## Chlamydomonas reinhardtii Nop domain-containing protein (CHLRE_10g441400v5)

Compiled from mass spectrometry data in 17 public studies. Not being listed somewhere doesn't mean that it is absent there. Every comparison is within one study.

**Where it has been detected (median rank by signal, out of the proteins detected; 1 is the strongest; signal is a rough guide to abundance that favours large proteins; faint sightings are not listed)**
  cultured cells  #400 of 2600 (13 studies, middle half 320 to 510)

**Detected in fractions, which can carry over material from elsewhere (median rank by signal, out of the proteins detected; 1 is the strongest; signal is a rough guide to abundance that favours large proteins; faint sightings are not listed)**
  cultured cells, nucleus  #24 of 460 (1 study)
  cultured cells, membranes  #130 of 1800 (1 study)
  cultured cells, thylakoids  #210 of 2200 (1 study)
  cultured cells, extracellular vesicles  #310 of 1400 (1 study)